== Sostdc1, Sclerostin domain-containing protein 1 in Mus musculus [Q9CQN4] ==

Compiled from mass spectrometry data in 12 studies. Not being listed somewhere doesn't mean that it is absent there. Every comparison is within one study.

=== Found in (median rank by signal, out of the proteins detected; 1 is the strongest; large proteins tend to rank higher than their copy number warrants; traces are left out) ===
* nucleus pulposus | no. 1900 of 4300 (1 study)
* pancreas | no. 3500 of 7400 (2 studies, 2800 to 4200)
* kidney | no. 3900 of 7400 (2 studies, 3700 to 4200)
* primary neurons | no. 6100 of 9200 (1 study)

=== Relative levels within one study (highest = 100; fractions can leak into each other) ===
* septum 100, cerebellum 31

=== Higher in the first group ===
* Foxn1 overexpression vs GFP control, both in normoxia, in cultured mouse keratinocytes co-cultured with dermal fibroblasts: 3-fold
* spared nerve injury vs sham surgery, 14 days after, in sciatic nerve of 4-week-old female mice: 2.1-fold (n=5)

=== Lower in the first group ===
* oxaliplatin (25 uM, 48 h) vs vehicle, in cultured dorsal root ganglion explants of adult wild-type mice: quantified only in Vehicle (n=4)
* 4 weeks vs 1 week of age, in kidney of C57BL/6J mice: 1.7-fold (n=10)
* imiquimod with vehicle gel vs vehicle gel only, in back skin of adult mice: quantified only in vehicle control (n=6)

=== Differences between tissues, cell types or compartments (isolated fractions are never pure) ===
* kidney vs liver, ZT4, in Mus musculus nuclear extract: quantified only in Kidney ZT4 (n=3)
* kidney vs liver, ZT7, in Mus musculus nuclear extract: quantified only in Kidney ZT7 (n=3)